**Arabidopsis thaliana FPGS1 Folylpolyglutamate synthase**

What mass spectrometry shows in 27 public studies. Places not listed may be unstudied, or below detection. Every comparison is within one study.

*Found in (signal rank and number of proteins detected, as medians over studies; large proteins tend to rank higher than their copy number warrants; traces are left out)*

- root  no. 1300 of 6600 (5 studies, 300 to 3700)
- seed  no. 1900 of 7800 (1 study)
- shoot  no. 1700 of 4400 (3 studies, 480 to 3300)
- mature pollen  no. 1700 of 3700 (1 study)
- seedling  no. 2000 of 4800 (10 studies, middle half 1700 to 2600)
- leaf  no. 1900 of 3500 (2 studies, 1700 to 2000)
- whole plant  no. 2400 of 4800 (4 studies, 1700 to 6400)
- cultured cells  no. 2500 of 5100 (2 studies, 2100 to 2900)
- cell suspension culture  no. 2800 of 4800 (1 study)
- rosette  no. 3000 of 4600 (2 studies, 2500 to 3400)

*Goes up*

- nitrogen starvation vs control with nitrogen, in atg7 knockout — Arabidopsis thaliana plants — 1.5-fold (n=4)
- nitrogen starvation vs control with nitrogen, in atg8 nine-gene mutant — Arabidopsis thaliana plants — 1.6-fold (n=4)